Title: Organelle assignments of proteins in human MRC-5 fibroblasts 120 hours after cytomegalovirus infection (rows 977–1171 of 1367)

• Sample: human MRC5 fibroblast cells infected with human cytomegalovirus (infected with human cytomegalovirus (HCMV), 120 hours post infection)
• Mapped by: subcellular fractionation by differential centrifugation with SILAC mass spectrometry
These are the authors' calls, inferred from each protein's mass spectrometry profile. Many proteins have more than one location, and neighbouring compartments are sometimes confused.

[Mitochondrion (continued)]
• NDUFS6 – NADH dehydrogenase [ubiquinone] iron-sulfur protein 6, mitochondrial
• NDUFS8 – NADH dehydrogenase [ubiquinone] iron-sulfur protein 8, mitochondrial
• NDUFV1 – NADH dehydrogenase [ubiquinone] flavoprotein 1, mitochondrial
• NDUFV2 – NADH dehydrogenase [ubiquinone] flavoprotein 2, mitochondrial
• NDUFV3 – NADH dehydrogenase [ubiquinone] flavoprotein 3, mitochondrial
• NFS1 – Cysteine desulfurase
• NFU1 – NFU1 iron-sulfur cluster scaffold homolog, mitochondrial
• NIPSNAP3A – Protein NipSnap homolog 3A — UniProt gives cytoplasm and cytosol
• NIT2 – Omega-amidase NIT2 — UniProt gives cytoplasm
• NLN – Neurolysin, mitochondrial
• NMES1 – Normal mucosa of esophagus-specific gene 1 protein — UniProt gives nucleus
• NSUN4 – 5-cytosine rRNA methyltransferase NSUN4
• NT5DC3 – 5'-nucleotidase domain-containing protein 3
• NTPCR – Cancer-related nucleoside-triphosphatase
• OAT – Ornithine aminotransferase, mitochondrial
• OCIAD2 – OCIA domain-containing protein 2
• OGDH – 2-oxoglutarate dehydrogenase complex component E1
• OVCA2 – Esterase OVCA2
• OXCT1 – Succinyl-CoA:3-ketoacid coenzyme A transferase 1, mitochondrial
• PC – Pyruvate carboxylase, mitochondrial
• PCK2 – Phosphoenolpyruvate carboxykinase [GTP], mitochondrial
• PDE12 – 2',5'-phosphodiesterase 12
• PDHA1 – Pyruvate dehydrogenase E1 component subunit alpha, somatic form, mitochondrial
• PDHB – Pyruvate dehydrogenase E1 component subunit beta, mitochondrial
• PDHX – Pyruvate dehydrogenase protein X component, mitochondrial
• PDK1 – [Pyruvate dehydrogenase (acetyl-transferring)] kinase isozyme 1, mitochondrial
• PDP1 – [Pyruvate dehydrogenase [acetyl-transferring]]-phosphatase 1, mitochondrial
• PDPR – Pyruvate dehydrogenase phosphatase regulatory subunit, mitochondrial
• PDSS2 – All trans-polyprenyl-diphosphate synthase PDSS2
• PGAM5 – Serine/threonine-protein phosphatase PGAM5, mitochondrial
• PHB1 – Prohibitin 1
• PHB2 – Prohibitin-2
• PITRM1 – Presequence protease, mitochondrial
• PMPCA – Mitochondrial-processing peptidase subunit alpha
• PMPCB – Mitochondrial-processing peptidase subunit beta
• PNPT1 – Polyribonucleotide nucleotidyltransferase 1, mitochondrial
• POLDIP2 – Polymerase delta-interacting protein 2
• PPA2 – Inorganic pyrophosphatase 2, mitochondrial
• PPIF – Peptidyl-prolyl cis-trans isomerase F, mitochondrial
• PRDX3 – Thioredoxin-dependent peroxide reductase, mitochondrial
• PRDX5 – Peroxiredoxin-5, mitochondrial
• PRORP – Mitochondrial ribonuclease P catalytic subunit
• PTCD3 – Small ribosomal subunit protein mS39
• PTGES2 – Prostaglandin E synthase 2 — UniProt gives Golgi and cytoplasm
• PTPMT1 – Phosphatidylglycerophosphatase and protein-tyrosine phosphatase 1
• PTRHD1 – Putative peptidyl-tRNA hydrolase PTRHD1
• PUS1 – Pseudouridylate synthase 1 homolog
• PYCR2 – Pyrroline-5-carboxylate reductase 2
• PYURF – Protein preY, mitochondrial
• RARS2 – Probable arginine--tRNA ligase, mitochondrial
• RCC1L – RCC1-like G exchanging factor-like protein
• RDH13 – Retinol dehydrogenase 13
• RHOT2 – Mitochondrial Rho GTPase 2
• RIDA – 2-iminobutanoate/2-iminopropanoate deaminase
• ROMO1 – Reactive oxygen species modulator 1
• RPUSD4 – Pseudouridylate synthase RPUSD4, mitochondrial
• SARS2 – Serine--tRNA ligase, mitochondrial
• SCO1 – Protein SCO1 homolog, mitochondrial
• SDHA – Succinate dehydrogenase [ubiquinone] flavoprotein subunit, mitochondrial
• SDHB – Succinate dehydrogenase [ubiquinone] iron-sulfur subunit, mitochondrial
• SDR39U1 – Epimerase family protein SDR39U1
• SFXN1 – Sideroflexin-1
• SFXN3 – Sideroflexin-3
• SHMT2 – Serine hydroxymethyltransferase, mitochondrial
• SIRT3 – NAD-dependent protein deacetylase sirtuin-3, mitochondrial
• SLC25A10 – Mitochondrial dicarboxylate carrier
• SLC25A11 – Mitochondrial 2-oxoglutarate/malate carrier protein
• SLC25A13 – Electrogenic aspartate/glutamate antiporter SLC25A13, mitochondrial
• SLC25A22 – Mitochondrial glutamate carrier 1
• SLC25A24 – Mitochondrial adenyl nucleotide antiporter SLC25A24
• SLC25A25 – Mitochondrial adenyl nucleotide antiporter SLC25A25
• SLC25A29 – Mitochondrial basic amino acids transporter
• SLC25A3 – Solute carrier family 25 member 3
• SLC25A4 – ADP/ATP translocase 1
• SLC25A5 – ADP/ATP translocase 2
• SLC25A6 – ADP/ATP translocase 3
• SLC30A9 – Proton-coupled zinc antiporter SLC30A9, mitochondrial
• SLIRP – SRA stem-loop-interacting RNA-binding protein, mitochondrial
• SMC4 – Structural maintenance of chromosomes protein 4 — UniProt gives nucleus and cytoplasm
• SOD2 – Superoxide dismutase [Mn], mitochondrial
• SPG7 – Mitochondrial inner membrane m-AAA protease component paraplegin
• SPRYD4 – SPRY domain-containing protein 4
• SSBP1 – Single-stranded DNA-binding protein, mitochondrial
• STOML2 – Stomatin-like protein 2, mitochondrial
• SUCLA2 – Succinate--CoA ligase [ADP-forming] subunit beta, mitochondrial
• SUCLG1 – Succinate--CoA ligase [ADP/GDP-forming] subunit alpha, mitochondrial
• SUPV3L1 – ATP-dependent RNA helicase SUPV3L1, mitochondrial
• SURF1 – Surfeit locus protein 1
• SYNJ2BP – Synaptojanin-2-binding protein
• TAMM41 – Phosphatidate cytidylyltransferase, mitochondrial
• TARS2 – Threonine--tRNA ligase, mitochondrial
• TATDN1 – Deoxyribonuclease TATDN1 — UniProt gives nucleus
• TBRG4 – FAST kinase domain-containing protein 4
• TEFM – Transcription elongation factor, mitochondrial
• TFAM – Transcription factor A, mitochondrial
• TFB1M – Dimethyladenosine transferase 1, mitochondrial
• TFB2M – Dimethyladenosine transferase 2, mitochondrial
• THEM4 – Acyl-coenzyme A thioesterase THEM4
• TIMM10 – Mitochondrial import inner membrane translocase subunit Tim10
• TIMM10B – Mitochondrial import inner membrane translocase subunit Tim10 B
• TIMM13 – Mitochondrial import inner membrane translocase subunit Tim13
• TIMM21 – Mitochondrial import inner membrane translocase subunit Tim21
• TIMM23B – Mitochondrial import inner membrane translocase subunit Tim23B
• TIMM29 – Mitochondrial import inner membrane translocase subunit Tim29
• TIMM44 – Mitochondrial import inner membrane translocase subunit TIM44
• TIMM50 – Mitochondrial import inner membrane translocase subunit TIM50
• TIMM9 – Mitochondrial import inner membrane translocase subunit Tim9
• TIMMDC1 – Complex I assembly factor TIMMDC1, mitochondrial
• TMEM11 – Transmembrane protein 11, mitochondrial
• TMEM126A – Transmembrane protein 126A
• TOMM22 – Mitochondrial import receptor subunit TOM22 homolog
• TOMM40 – Mitochondrial import receptor subunit TOM40 homolog
• TOMM5 – Mitochondrial import receptor subunit TOM5 homolog
• TRAP1 – Heat shock protein 75 kDa, mitochondrial
• TRMT10C – tRNA methyltransferase 10 homolog C
• TRMT61B – tRNA (adenine(58)-N(1))-methyltransferase, mitochondrial
• TRNT1 – CCA tRNA nucleotidyltransferase 1, mitochondrial
• TSFM – Elongation factor Ts, mitochondrial
• TST – Thiosulfate sulfurtransferase
• TTC19 – Tetratricopeptide repeat protein 19, mitochondrial
• TUFM – Elongation factor Tu, mitochondrial
• TXN2 – Thioredoxin, mitochondrial
• TXNRD2 – Thioredoxin reductase 2, mitochondrial
• UQCC1 – Ubiquinol-cytochrome c reductase complex assembly factor 1
• UQCC2 – Ubiquinol-cytochrome c reductase complex assembly factor 2
• UQCC4 – Ubiquinol-cytochrome c reductase complex assembly factor 4
• UQCRB – Cytochrome b-c1 complex subunit 7
• UQCRC1 – Cytochrome b-c1 complex subunit 1, mitochondrial
• UQCRFS1 – Cytochrome b-c1 complex subunit Rieske, mitochondrial
• UQCRH – Cytochrome b-c1 complex subunit 6, mitochondrial
• UQCRQ – Cytochrome b-c1 complex subunit 8
• VDAC3 – Non-selective voltage-gated ion channel VDAC3
• XPNPEP3 – Xaa-Pro aminopeptidase 3
• YARS2 – Tyrosine--tRNA ligase, mitochondrial
• YBEY – Endoribonuclease YbeY — UniProt gives nucleus

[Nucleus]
• ABCE1 – ATP-binding cassette sub-family E member 1 — UniProt gives cytoplasm and mitochondrion
• ACOT7 – Cytosolic acyl coenzyme A thioester hydrolase — UniProt gives cytoplasm and cytosol
• ADAR – Double-stranded RNA-specific adenosine deaminase
• AKR1C2 – Aldo-keto reductase family 1 member C2 — UniProt gives cytoplasm and cytosol
• BAG2 – BAG family molecular chaperone regulator 2
• BZW1 – eIF5-mimic protein 2
• CHMP2B – Charged multivesicular body protein 2b — UniProt gives cytoplasm and cytosol
• COPB2 – Coatomer subunit beta' — UniProt gives cytoplasm and cytosol
• CSNK2B – Casein kinase II subunit beta
• DDX17 – Probable ATP-dependent RNA helicase DDX17
• DDX5 – Probable ATP-dependent RNA helicase DDX5
• DHX9 – ATP-dependent RNA helicase A
• DNAJA1 – DnaJ homolog subfamily A member 1
• DNAJB1 – DnaJ homolog subfamily B member 1
• DNAJB6 – DnaJ homolog subfamily B member 6
• DNAJC7 – DnaJ homolog subfamily C member 7
• EIF2AK2 – Interferon-induced, double-stranded RNA-activated protein kinase
• EIF3H – Eukaryotic translation initiation factor 3 subunit H — UniProt gives cytoplasm
• EIF4A1 – Eukaryotic initiation factor 4A-I — UniProt gives cytoplasm and perinuclear region
• FAM98A – Protein FAM98A
• FXR1 – RNA-binding protein FXR1
• GBF1 – Golgi-specific brefeldin A-resistance guanine nucleotide exchange factor 1 — UniProt gives Golgi and endoplasmic reticulum
• HK1 – Hexokinase-1 — UniProt gives mitochondrion and cytoplasm
• HMGB1 – High mobility group protein B1
• HNRNPA1 – Heterogeneous nuclear ribonucleoprotein A1
• HNRNPA2B1 – Heterogeneous nuclear ribonucleoproteins A2/B1
• HNRNPA3 – Heterogeneous nuclear ribonucleoprotein A3
• HNRNPD – Heterogeneous nuclear ribonucleoprotein D0
• HNRNPF – Heterogeneous nuclear ribonucleoprotein F
• HNRNPH1 – Heterogeneous nuclear ribonucleoprotein H
• HNRNPH3 – Heterogeneous nuclear ribonucleoprotein H3
• HNRNPL – Heterogeneous nuclear ribonucleoprotein L
• HNRNPM – Heterogeneous nuclear ribonucleoprotein M
• HNRNPU – Heterogeneous nuclear ribonucleoprotein U
• HP1BP3 – Heterochromatin protein 1-binding protein 3
• LMNB1 – Lamin-B1
• MCM7 – DNA replication licensing factor MCM7
• MLF2 – Myeloid leukemia factor 2
• NARS1 – Asparagine--tRNA ligase, cytoplasmic — UniProt gives cytoplasm
• NES – Nestin
• NME3 – Nucleoside diphosphate kinase 3 — UniProt gives mitochondrion and cytoplasm
• NSUN2 – RNA cytosine C(5)-methyltransferase NSUN2
• OTUB1 – Ubiquitin thioesterase OTUB1 — UniProt gives cytoplasm
• PABPC4 – Polyadenylate-binding protein 4 — UniProt gives cytoplasm
• PELP1 – Proline-, glutamic acid- and leucine-rich protein 1
• PHGDH – D-3-phosphoglycerate dehydrogenase
• POLR2H – DNA-directed RNA polymerases I, II, and III subunit RPABC3
• PRKDC – DNA-dependent protein kinase catalytic subunit
• PSMC6 – 26S proteasome regulatory subunit 10B
• PSMD13 – 26S proteasome non-ATPase regulatory subunit 13
• QARS1 – Glutamine--tRNA ligase — UniProt gives cytoplasm and cytosol
• RBMX – RNA-binding motif protein, X chromosome
• RECQL – ATP-dependent DNA helicase Q1
• RNF213 – E3 ubiquitin-protein ligase RNF213 — UniProt gives cytoplasm and cytosol
• RPL18A – Large ribosomal subunit protein eL20 — UniProt gives cytoplasm
• RPL3 – Large ribosomal subunit protein uL3
• RPS15A – Small ribosomal subunit protein uS8
• RPS5 – Small ribosomal subunit protein uS7
• RTCB – RNA-splicing ligase RtcB homolog
• RTRAF – RNA transcription, translation and transport factor protein